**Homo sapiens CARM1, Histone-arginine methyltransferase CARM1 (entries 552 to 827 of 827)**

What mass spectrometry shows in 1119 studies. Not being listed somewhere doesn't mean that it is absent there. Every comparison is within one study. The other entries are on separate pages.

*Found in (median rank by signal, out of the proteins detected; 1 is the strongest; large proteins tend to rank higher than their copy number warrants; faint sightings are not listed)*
* myocardium [no. 1800 of 2800 (1 study)]
* H4 neuroglioma cells [no. 2000 of 3500 (1 study)]
* granulosa cells [no. 2500 of 5700 (1 study)]
* cytotrophoblast progenitor cells [no. 1800 of 2900 (1 study)]
* QH cells [no. 2000 of 3500 (1 study)]
* OMM2.5 cells [no. 1900 of 3400 (1 study)]
* Panc 10.05 cells [no. 2500 of 5500 (1 study)]
* SU-DIPGXIII cells [no. 1700 of 2600 (1 study)]
* choroid plexus organoids [no. 2700 of 6300 (1 study)]
* UM-UC-3 cells [no. 2200 of 4100 (2 studies, 1800 to 2500)]
* KURAMOCHI cells [no. 2400 of 5100 (1 study)]
* Patu-T cells [no. 1800 of 2800 (1 study)]
* SNU-387 cells [no. 2700 of 6300 (2 studies, 2200 to 3200)]
* MOLT-4 cells [no. 2500 of 5600 (2 studies, 2400 to 2600)]
* jejunal mucosa [no. 2700 of 6400 (1 study)]
* thymus [no. 1900 of 3100 (1 study)]
* PEO1 cells [no. 2700 of 6300 (1 study)]
* SF188 cells [no. 1800 of 2800 (1 study)]
* CD8+ T cells [no. 1800 of 2900 (1 study)]
* colon [no. 2300 of 4400 (5 studies, 1600 to 2300)]
* TT cells [no. 3100 of 8100 (1 study)]
* HaCaT cells (Homo sapiens with Human alphaherpesvirus 1) [no. 2600 of 5800 (1 study)]
* HMC3 cells [no. 3100 of 8100 (2 studies, 1700 to 4400)]
* A549-hACE2 cells [no. 2800 of 6700 (1 study)]
* paraganglioma [no. 2000 of 3500 (1 study)]
* MKN45 cells [no. 1700 of 2400 (1 study)]
* naive T cells [no. 2500 of 5400 (1 study)]
* peripheral blood leukemia cells [no. 2600 of 5600 (3 studies, 2500 to 2600)]
* hematopoietic stem cells [no. 2000 of 3500 (1 study)]
* placental villi [no. 2000 of 3200 (1 study)]
* Huh-7 Lunet cells [no. 1800 of 2700 (1 study)]
* HPNE cells [no. 2500 of 4900 (1 study)]
* proximal tubular epithelial cells [no. 2800 of 6400 (1 study)]
* differentiated neurons [no. 2000 of 3200 (1 study)]
* dermal microvascular endothelial cells [no. 2900 of 6700 (2 studies, 2000 to 3800)]
* ML-2 cells [no. 2700 of 5800 (1 study)]
* 451Lu cells [no. 2200 of 4000 (1 study)]
* HGEK-16 gingival keratinocytes [no. 2000 of 3100 (1 study)]
* peripheral blood AML blasts [no. 2600 of 5500 (1 study)]
* A549 cells (Homo sapiens with Human adenovirus C serotype 5) [no. 2600 of 5600 (1 study)]
* CA1 region of hippocampus [no. 2600 of 5300 (1 study)]
* melanoma [no. 3000 of 7300 (3 studies, 1100 to 3300)]
* LN-229 cells [no. 1900 of 2900 (1 study)]
* mobilized peripheral blood CD34+ cells [no. 3200 of 8300 (1 study)]
* substantia nigra [no. 2500 of 5000 (2 studies, 2100 to 3000)]
* placental villi (Homo sapiens with Zika virus) [no. 2000 of 3200 (1 study)]
* craniopharyngioma [no. 2600 of 5300 (1 study)]
* kidney tubulointerstitium [no. 3000 of 6800 (1 study)]
* SEM cells [no. 3200 of 8100 (1 study)]
* CD34+ bone marrow cells [no. 2300 of 4100 (1 study)]
* skull bone marrow [no. 2400 of 4300 (1 study)]
* peripheral blood mononuclear cells [no. 2800 of 6100 (4 studies, 2400 to 4100)]
* left atrium [no. 2600 of 5300 (1 study)]
* blastocyst [no. 2800 of 5800 (1 study)]
* premotor cortex [no. 2200 of 3700 (1 study)]
* patient-derived glioblastoma cells [no. 2300 of 4100 (1 study)]
* NCI-H292 cells [no. 2800 of 6000 (1 study)]
* perirhinal cortex [no. 2600 of 4900 (1 study)]
* lung adenocarcinoma cells [no. 3100 of 7100 (2 studies, 2500 to 3700)]
* astrocytes (Homo sapiens with Severe acute respiratory syndrome coronavirus 2) [no. 2700 of 5600 (1 study)]
* valve interstitial cells [no. 3200 of 7600 (1 study)]
* frontal cortex [no. 2400 of 4100 (3 studies, 1400 to 3300)]
* iPSC-derived astrocytes [no. 3100 of 6800 (4 studies, 1500 to 3500)]
* hippocampus [no. 2400 of 4200 (3 studies, 1500 to 2500)]
* carotid atherosclerotic plaque [no. 2500 of 4400 (1 study)]
* Huh7 cells (Homo sapiens with MERS coronavirus) [no. 3100 of 6900 (1 study)]
* luminal progenitor cells [no. 2900 of 5800 (1 study)]
* entorhinal cortex [no. 2600 of 4800 (1 study)]
* OVCAR-3 cells [no. 3500 of 8700 (2 studies, 3400 to 3600)]
* meninges [no. 2100 of 3100 (1 study)]
* colon mucosa [no. 2300 of 3700 (4 studies, 1600 to 3400)]
* temporal cortex [no. 2600 of 4800 (2 studies, 2200 to 3000)]
* soleus muscle [no. 2600 of 4700 (2 studies, 1300 to 3900)]
* LNCaP cells [no. 3000 of 6300 (5 studies, 2300 to 3500)]
* tonsil [no. 2300 of 3600 (2 studies, 1300 to 3200)]
* Capan-2 cells [no. 2700 of 4900 (1 study)]
* astrocytes (Homo sapiens with Human immunodeficiency virus 1 with Severe acute respiratory syndrome coronavirus 2) [no. 2800 of 5600 (1 study)]
* OMM2.3 cells [no. 2200 of 3300 (1 study)]
* pancreatic islets [no. 2900 of 5800 (2 studies, 2400 to 3400)]
* colon goblet cells [no. 3200 of 6800 (1 study)]
* activated CD4+ T cells [no. 2300 of 3400 (1 study)]
* heart left ventricle [no. 3200 of 6800 (2 studies, 2800 to 3600)]
* temporal artery [no. 2500 of 4200 (1 study)]
* OE19 cells [no. 2200 of 3200 (1 study)]
* KM12 cells [no. 2900 of 5500 (2 studies, 1700 to 4100)]
* K029A cells [no. 3200 of 6600 (1 study)]
* liver [no. 2800 of 4900 (15 studies, middle half 2400 to 3100)]
* coronary artery smooth muscle cells [no. 2400 of 3600 (2 studies, 2200 to 2600)]
* vertebra [no. 3000 of 5700 (1 study)]
* thoracic aorta [no. 3300 of 6800 (1 study)]
* pelvis [no. 3000 of 5400 (1 study)]
* transplanted colon organoids [no. 3300 of 6700 (1 study)]
* NIH:OVCAR-3 cells [no. 2900 of 4900 (1 study)]
* glioblastoma stem cells [no. 2400 of 3400 (1 study)]
* aortic smooth muscle cells [no. 3000 of 5300 (1 study)]
* naive pluripotent stem cells [no. 2700 of 4300 (1 study)]
* KMS-34 cells [no. 2800 of 4700 (1 study)]
* iPSC-derived retinal pigment epithelium [no. 3600 of 7600 (1 study)]
* cerebellum [no. 2600 of 3800 (1 study)]
* anterior lens capsule [no. 3100 of 5500 (1 study)]
* AML blasts [no. 3000 of 5000 (1 study)]
* femoral artery [no. 2500 of 3600 (1 study)]
* leukemic stem/progenitor cells [no. 3700 of 7800 (1 study)]
* aortic valve [no. 2600 of 3800 (1 study)]
* epidermis of skin equivalent [no. 2600 of 3700 (1 study)]
* occipital cortex [no. 2600 of 3800 (1 study)]
* mammary xenograft tumor (Homo sapiens with Mus musculus) [no. 3800 of 8100 (1 study)]
* memory T cells [no. 3200 of 5500 (1 study)]
* primary hepatocytes [no. 3100 of 5400 (2 studies, 3000 to 3300)]
* right atrium [no. 3100 of 5300 (1 study)]
* cultured breast cell line [no. 3600 of 6900 (1 study)]
* skin-derived mast cells [no. 2800 of 4100 (1 study)]
* skin tumor [no. 3500 of 6500 (1 study)]
* left ventricle [no. 3400 of 6200 (3 studies, 2900 to 3800)]
* hepatocytes [no. 2800 of 4300 (4 studies, 2500 to 2900)]
* vertebra bone marrow [no. 3200 of 5400 (1 study)]
* intermediate monocytes [no. 2800 of 4100 (1 study)]
* VCaP cells [no. 3500 of 6300 (2 studies, 3200 to 3800)]
* NCI-H929 cells [no. 4100 of 8500 (1 study)]
* acute myeloid leukemia cells [no. 3000 of 4300 (1 study)]
* OECM-1 cells [no. 3800 of 6700 (1 study)]
* pancreas [no. 3700 of 6300 (2 studies, 3300 to 4100)]
* HUVEC-CS cells [no. 3700 of 5900 (1 study)]
* pleura [no. 3600 of 5500 (1 study)]
* kidney cortex [no. 3800 of 6200 (1 study)]
* JJN-3 cells [no. 4700 of 8400 (1 study)]
* retinal pigment epithelium [no. 4300 of 7100 (1 study)]

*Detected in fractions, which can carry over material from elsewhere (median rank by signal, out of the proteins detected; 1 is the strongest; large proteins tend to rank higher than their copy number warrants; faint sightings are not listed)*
* HEK293T cells, gel filtration complex fractions [no. 230 of 1500 (1 study)]
* HEK293F cells, nucleus [no. 620 of 5100 (1 study)]
* fibroblasts, cytosol [no. 710 of 6100 (1 study)]
* fibroblasts, cytosol (Homo sapiens with Murine respirovirus) [no. 710 of 5900 (1 study)]
* N/TERT keratinocytes, cell surface [no. 500 of 2800 (1 study)]
* IMR-90 cells, insoluble fraction [no. 810 of 7300 (1 study)]
* naive pluripotent stem cells, chromatin [no. 720 of 5600 (1 study)]
* HEK293 cells, cytosol [no. 580 of 3500 (1 study)]
* HEK293F cells, cytoplasm [no. 770 of 5700 (1 study)]
* virions (Human betaherpesvirus 5 with Homo sapiens) [no. 540 of 2800 (1 study)]
* iPSC-derived motor neurons, synaptosomes [no. 640 of 3300 (1 study)]
* MEG-01 cells, secretome [no. 590 of 2300 (1 study)]
* fetal cortex cerebroids, insoluble extracellular matrix fraction [no. 640 of 2500 (1 study)]
* angular gyrus, sarkosyl-insoluble fraction [no. 1200 of 7500 (1 study)]
* LAPC-4 cells, extracellular vesicles [no. 1100 of 5600 (1 study)]
* LS1034 cells, culture medium [no. 1100 of 5700 (1 study)]
* foreskin fibroblasts, cytoplasm [no. 1100 of 5900 (1 study)]
* MIA PaCa-2 cells, culture medium [no. 750 of 2600 (1 study)]
* K562 cells, NP-40-soluble fraction [no. 1100 of 5400 (1 study)]
* MDA-MB-231 cells, cytosol [no. 990 of 4200 (1 study)]
* PC-3 cells, extracellular vesicles [no. 920 of 3600 (1 study)]
* Huh7 cells, cytoplasm [no. 1200 of 5700 (1 study)]
* HCT116 cells, cytoplasm [no. 940 of 3200 (1 study)]
* IMR-90 cells, soluble fraction [no. 1400 of 7100 (1 study)]
* NGP cells, plasma membrane [no. 1200 of 5500 (1 study)]
* BLaER1 cells, chromatin [no. 1200 of 4800 (1 study)]
* kidney organoids, cellular fraction [no. 1200 of 4100 (1 study)]
* HEK293T cells, microsomes [no. 1500 of 6400 (1 study)]
* HBEC34-KT cells, culture medium [no. 1500 of 5000 (1 study)]

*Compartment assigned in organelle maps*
* cytosol [U2OS cells, Flp-In 293 cells, HEK293 cells, SGBS adipocytes, SGBS preadipocytes, iNeurons, CFBE41o- cells, A549 cells]
* cytosol, including cytoskeleton [HCC827 cells, NCI-H322 cells, U251 cells]

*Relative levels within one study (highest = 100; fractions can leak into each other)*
* pleura cancer cell lines 100, soft tissue cancer cell lines 72, thyroid cancer cells 67, haematopoietic and lymphoid cancer cell lines 63, down to prostate cancer cell lines 31
* induced pluripotent stem cells 100, neural progenitor cells 53, cortical neurons 43
* liver sinusoidal endothelial cells 100, hepatic stellate cells 75, Kupffer cells 29, hepatocytes 15
* RKO cells 100, induced pluripotent stem cells 69, HT-29 cells 45
* EBV B lymphoblastoid cells cell surface 100, SUP-B15 cells cell surface 79, BV-173 cells cell surface 67, RS4;11 cells cell surface 45, down to REH cells cell surface 30
* UT-7 cells 100, RS4;11 cells 45, U-937 cells 41, SD-1 cells 39, down to THP-1 cells 11
* A375 cells 100, RPMI-7951 cells 56, G-361 cells 45, SH-4 cells 41, down to SK-MEL-3 cells 17
* white adipose tissue 100, stromal vascular fraction 68, adipocytes 38
* HCT116 cells 100, HEK293T cells 61, U2OS cells 52, RPE1 cells 50
* HepG2 cells 100, HuH-1 cells 96, PH5CH hepatocytes 89, SNU-387 cells 87, down to HLF cells 46
* NCI-H1975 cells 100, Jurkat cells 72, K562 cells 67, NCI-H2030 cells 63, down to LPS141 cells 37
* SW1990 cells 100, MIA PaCa-2 cells 72, AsPC-1 cells 42, Panc 10.05 cells 35, down to HPAC cells 22
* Jurkat cells 100, RKO cells 79, GAMG cells 75, HepG2 cells 61, down to LNCaP cells 12
* PH5CM-LTb1 cells 100, PH5CH-LTm cells 100, HepG2 cells 76, HuH-1 cells 73, down to HLF cells 35
* OVSAHO cells 100, SK-OV-3 cells 91, A2780 cells 81, IGROV1 cells 68, down to NIH:OVCAR-3 cells 18
* fractions of neural stem cells: cytosol 100, whole 86, nucleus 27
* MOLM-16 cells 100, K562 cells 35, NOMO-1 cells 26
* fractions of MDA-MB-231 cells: small extracellular vesicles 100, blebbisomes 59, motile vesicles 50, large extracellular vesicles 45

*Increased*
* Crohn's disease affected area vs control — ascending colon biopsies from pediatric patients — 1.6x (n=32)
* EBV infection (4 days) vs uninfected — primary B cells isolated from human peripheral blood and cultured — 1.6x (n=3)
* EBV infection (7 days) vs uninfected — primary B cells isolated from human peripheral blood and cultured — 1.7x (n=3)
* EBV infection (14 days) vs uninfected — primary B cells isolated from human peripheral blood and cultured — 1.9x (n=3)
* EBV infection (28 days) vs uninfected — primary B cells isolated from human peripheral blood and cultured — 2x (n=3)
* prototypic OROV BeAn infection vs mock — brain organoids derived from human induced pluripotent stem cells — 1.5x (n=3)
* 96 h after BCR stimulation vs before stimulation — primary chronic lymphocytic leukemia B cells from peripheral blood of patients, cultured ex vivo — 2.3x (n=6)
* toxic epidermal necrolysis vs healthy skin — pan-cytokeratin-positive keratinocytes laser-microdissected from FFPE skin biopsies of people — 1.5x (n=5)
* Httex1 72Q vs Httex1 16Q — urea-soluble insoluble fraction of human HEK293 cells transfected with huntingtin exon 1 constructs — 78x (n=3)
* Httex1 72Q-GFP vs GFP alone — urea-soluble insoluble fraction of human HEK293 cells transfected with huntingtin exon 1 constructs — 6x (n=3)
* cysteine-free medium vs complete medium (24 h) — human HEK293T cells — 1.6x (n=4)
* MG132 vs DMSO in cysteine-free medium — human HEK293T cells — 2.1x (n=4)
* iPSC 201B7 vs parental dermal fibroblasts — human induced pluripotent stem cells 201B7 vs human dermal fibroblasts HDF1388 in culture — 1.6x (n=3)
* IFNγ plus LPS (48 h) vs untreated — macrophages differentiated from human induced pluripotent stem cells — 1.6x (n=3)
* IFNγ plus LPS vs IL-4 (48 h) — macrophages differentiated from human induced pluripotent stem cells — 1.6x (n=3)
* day 10 of neuronal differentiation vs undifferentiated iPSCs — human KOLF2.1J iPSCs differentiated into neurons in culture — 1.6x (n=5)
* day 14 of neuronal differentiation vs undifferentiated iPSCs — human KOLF2.1J iPSCs differentiated into neurons in culture — 1.8x (n=5)
* chronic BRAF-inhibitor resistant vs parental, both DMSO-treated — human K029A melanoma cells — 1.5x (n=3)
* lymphocyte-rich hepatocellular carcinoma vs adjacent normal tissue — formalin-fixed paraffin-embedded liver tissue from patients with hepatocellular carcinoma — 2.3x (n=13)
* M2c (M-CSF, then IL-10) vs M1 (GM-CSF, then LPS and IFN-γ) — primary human monocyte-derived macrophages differentiated in vitro from blood CD14+ monocytes — 2.5x (n=4)
* PC3 prostate cancer cells vs benign RWPE-1 cells, both in MEM — human PC3 prostate cancer cells vs human RWPE-1 benign prostate epithelial cells — 1.9x (n=3)
* 2 days after wounding vs 1 day after wounding — full-thickness skin biopsies from leg wounds of healthy older adults — 1.8x (n=14)
* 7 days after wounding vs 1 day after wounding — full-thickness skin biopsies from leg wounds of healthy older adults — 1.7x (n=14)
* chronic vs acute stimulation at day 8 — in vitro stimulated primary human T cells — 2.7x (n=3)

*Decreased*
* gemcitabine (20 nM, 24 h) vs untreated — human A375 melanoma cells — 1.5x (n=3)
* NS1 G184R vs NS1 G184 virus (dsRNA-binding mutant, F103/M106 background) — human A549 cells — 1.8x (n=6)
* osteogenic induction for 14 days vs growth medium (day 0), mock control cells — human ASC/TERT1 adipose-derived mesenchymal stem cells carrying an empty vector — 1.8x (n=3)
* adipogenic differentiation (14 days) vs undifferentiated — human bone marrow-derived mesenchymal stromal cells expanded in culture — 1.9x (n=5)
* 120 days of differentiation vs undifferentiated stem cells — human neocortex-derived neuroepithelial stem cell cultures — 2.3x (n=2)
* Alzheimer's disease (Braak 4-6) vs non-demented controls (Braak 0-3) — frontal cortex tissue homogenates from human donors — 1.6x (n=30)
* cerebral amyloid angiopathy vs non-demented controls (Braak 0-3) — frontal cortex tissue homogenates from human donors — 1.9x (n=5)
* chronic heat stress 39 °C for 4 days vs 37 °C, wild type — human HEK293T cells — 1.6x (n=3)
* day 12 of hepatogenic differentiation vs day 0 undifferentiated — human induced pluripotent stem cells undergoing hepatogenic differentiation — 1.7x (n=4)
* day 12 of HC3X differentiation vs day 0 undifferentiated — human induced pluripotent stem cells undergoing hepatogenic differentiation — 2.2x (n=4)
* day 20 of HC3X differentiation vs day 0 undifferentiated — human induced pluripotent stem cells undergoing hepatogenic differentiation — 1.8x (n=4)
* HNF4A SUMO consensus motif mutant (K365R, D367A) vs wild type, at day 9 — hepatic progenitor cells (day 9 of differentiation) derived from human embryonic stem cells — 1.6x (n=4)
* HCMV infection (72 h) vs mock, in wild-type cells — human HFF-1 foreskin fibroblasts — 1.7x (n=4)
* HCMV infection (72 h) vs mock, in ZAP knockout cells — human HFF-1 foreskin fibroblasts — 1.6x (n=4)
* narciclasine (24 h) vs DMSO — human HMC3 microglial cells — 1.6x (n=3)
* Torin2 (24 h) vs DMSO — human HMC3 microglial cells — 1.8x (n=3)
* induced hepatocytes vs iPSCs, both control — induced hepatocytes differentiated from human iPSCs in culture vs human induced pluripotent stem cells — 1.7x (n=5)
* day 5 vs day 3 of doxycycline-induced NGN3 differentiation — human NGN3-inducible iPSC-derived neurons (NGN3m line) differentiated in culture — 1.7x (n=3)
* day 4 of differentiation vs day 0 iPSCs — human Ff-I01 iPSCs differentiated into hepatocyte-like cells in 2D culture — 1.4x (n=2)
* day 7 of differentiation vs day 0 iPSCs — human Ff-I01 iPSCs differentiated into hepatocyte-like cells in 2D culture — 2.2x (n=3)
* day 9 of differentiation vs day 0 iPSCs — human Ff-I01 iPSCs differentiated into hepatocyte-like cells in 2D culture — 2.3x (n=3)
* day 11 of differentiation vs day 0 iPSCs — human Ff-I01 iPSCs differentiated into hepatocyte-like cells in 2D culture — 2.8x (n=3); this study has 3 more such comparisons
* PMA vs untreated, in SNORD127-inactivated cells — human K562 cells with SNORD127 gene inactivated — 1.6x (n=3)
* radioresistant vs parental (radiosensitive) — human MDA-MB-231 triple-negative breast cancer cells — 1.7x (n=3)
* CAF-induced MDSC vs immature dendritic cells — monocyte-derived myeloid cells from healthy human blood donors — 2.6x (n=3)
* neural progenitor cells vs pluripotent stem cells — neural progenitor cells differentiated from human induced pluripotent stem cells vs human induced pluripotent stem cells — 1.9x (n=6)
* 500 nM brequinar (7 days) vs DMSO — human PaTu-8902 pancreatic cancer cells — 1.5x (n=3)
* 5 uM brequinar (7 days) vs DMSO — human PaTu-8902 pancreatic cancer cells — 1.5x (n=3)
* erythrocytes vs circulating reticulocytes — human erythrocytes isolated from peripheral blood vs human circulating reticulocytes isolated from peripheral blood — 1.8x (n=4)
* day 18 vs day 0 of neuronal induction, 2D culture — human ReNcell neural stem cells differentiated into neurons — 1.5x (n=2)
* retinoic acid in 10% FBS for 6 days vs undifferentiated — human SH-SY5Y neuroblastoma cells — 1.7x (n=3)
* DOT1L inhibitor plus EZH2 inhibitor vs DMSO — human SU-DHL-6 diffuse large B cell lymphoma cells — 3.7x (n=4)
* 2% DMSO vs N2B27 medium without DMSO — human naive pluripotent stem cells differentiated in 2D culture toward trophectoderm — 1.6x
* etoposide-resistant WERI-ETOR vs parental WERI-RB1 — human WERI-RB1 retinoblastoma cells — 1.6x (n=5)

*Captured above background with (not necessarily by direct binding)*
* anti-PPP4R3B vs IgG, control shRNA — immunoprecipitates from human 59M ovarian cancer cells — quantified only in ctrl R3B IP (n=3)
* anti-PPP4R3B vs IgG, CT45 shRNA — immunoprecipitates from human 59M ovarian cancer cells — quantified only in shCT45 R3B IP (n=6)
* RUNX1 Ser276 peptide pull-down vs beads only — synthetic peptide pull-downs from human A375 melanoma cell lysate — quantified only in Ser276 peptide (n=3)
* EZH2 pull-down vs IgG control — anti-EZH2 pull-downs from human DIPG007 diffuse midline glioma cells vs anti-IgG control pull-downs from human DIPG007 diffuse midline glioma cells — quantified only in EZH2 IP (n=3)
* RBM42-APEX2 pull-down vs parental control without APEX2, untreated — streptavidin pull-downs of biotinylated nuclear proteins from human HCT116 cells — quantified only in RBM42-APEX2 untreated (n=3)
* RBM42-APEX2 pull-down vs parental control without APEX2, both etoposide-treated — streptavidin pull-downs of biotinylated nuclear proteins from human HCT116 cells — quantified only in RBM42-APEX2 etoposide (n=3)
* C-terminally tagged UBASH3B pull-down vs GFP control pull-down — Strep-HA-tag pull-downs from doxycycline-induced human HEK293 Flp-In T-REx cells — quantified only in UBASH3B C-tag (n=3)
* GlcNAz labeling vs no GlcNAz — GlcNAz click-chemistry pull-downs from human HEK293T cells — 23x (n=3)
* FLAG-SCRIB pull-down vs control pull-down — anti-FLAG pull-downs from human HEK293T cells — quantified only in SCRIB bait (n=9)
* BirA*-PHF21A pull-down vs BirA*-NLS — streptavidin pull-downs from human HEK293T cells transiently expressing BirA* fusion proteins — 3.8x (n=3)
* HA-NS1 (F103/M106, G184) pull-down vs untransfected control — anti-HA pull-downs from human HEK293T cells — 9.4x (n=4)
* AKAP2 pull-down vs empty vector pull-down — Strep-Tactin pull-downs from human HEK293T cells — 2.5x (n=3)
* SunTag-lamin A vs untagged lamin A — streptavidin pull-downs from paraformaldehyde-fixed human HEK293T cells expressing lamin A, labelled in trans with scFv-APEX2 — 3.6x (n=3)
* PRICKLE2 miniTurboID vs miniTurboID alone — streptavidin pull-downs of biotinylated proteins from human HEK293 T-REx cells expressing miniTurboID-V5 — 8.4x (n=5)
* PRICKLE3 miniTurboID vs miniTurboID alone — streptavidin pull-downs of biotinylated proteins from human HEK293 T-REx cells expressing miniTurboID-V5 — 6.5x (n=5)
* anti-DCAF1 pull-down vs IgG pull-down, VPR08 (300)-treated cells — immunoprecipitates from human JJN3 myeloma cells — quantified only in DCAF1 VPR08 300 (n=3)
* EV RNA-tagged pull-down vs control, 3 h co-incubation — RNA-binding protein pull-downs from human Jurkat T cells co-incubated with EVs from RBE cells — 4.9x (n=3)
* EV RNA-tagged pull-down vs control, 5 h co-incubation — RNA-binding protein pull-downs from human Jurkat T cells co-incubated with EVs from RBE cells — 4.4x (n=3)
* ERα-Flag BAR without doxycycline vs with doxycycline (ERα-Flag silenced) — anti-Flag BAR pull-downs from human MCF7-Tet-Off cells with inducible ERα-Flag — 2.7x (n=3)
* APEX2-CCNF biotinylation with biotin-phenol vs without biotin-phenol — streptavidin pull-downs from human SH-SY5Y cells stably expressing myc-APEX2-CCNF — 5.8x (n=3)
* NS2A BioID vs negative control — BioID proximity-labelled proteins from human T-REx HEK293 cells — 6.8x (n=3)

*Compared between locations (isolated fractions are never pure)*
* primary adipocytes vs stromal vascular fraction — Homo sapiens — 1.8x lower (n=7)
* nucleus vs cytosol, resting cells — Homo sapiens CD4+ T cells — 3.5x lower (n=3)
* membrane/organelle fraction vs cytosol, resting cells — Homo sapiens CD4+ T cells — 2.2x lower (n=3)
* isolated cerebral vessels vs bulk cortical tissue — cortical brain tissue of healthy adult humans — 2x lower (n=4)
* nucleus vs cytoplasm in mock-infected cells — Homo sapiens cultured cells — 27x lower (n=4)
* nuclear vs cytoplasmic fraction, mock-infected — Homo sapiens foreskin fibroblasts — 7.5x lower (n=3)
* hepatic stellate cells vs hepatocytes — Homo sapiens — 4x higher (n=3)
* HLE cells vs PH5CH hepatocytes — Homo sapiens — 1.8x lower (n=3)
* HT-29 cells vs iPSCs — Homo sapiens — 1.5x lower (n=3)
* Huh-7 Lunet hepatoma cells vs HEK293 cells — Homo sapiens — 2.5x lower (n=4)
* KURAMOCHI vs OVSAHO cells — Homo sapiens — 3.9x lower (n=6)
* KURAMOCHI vs CAOV3 cells — Homo sapiens — 1.7x lower (n=6)
* liver sinusoidal endothelial cells vs hepatocytes — Homo sapiens — 5.9x higher (n=3)
* MoVes vs small EVs — extracellular vesicles from human MDA-MB-231 breast cancer cells — 1.9x lower (n=3)
* nucleus vs whole cell input — human neural stem cells — 2.7x lower (n=4)
* nucleus vs cytosol — human neural stem cells — 3.3x lower (n=4)
* stroma vs tumor epithelium — Homo sapiens — 1.9x higher (n=15)
* RKO cells vs iPSCs — Homo sapiens — 1.5x higher (n=3)
* RS4;11 B-ALL cells vs EBV B lymphoblastoid cells — Homo sapiens cell surface — 2.2x lower (n=3)
* SCC-25 cells vs HSC-6 cells — Homo sapiens — 6.8x higher (n=3)
* skull vs vertebra — Homo sapiens — 1.6x higher (n=15)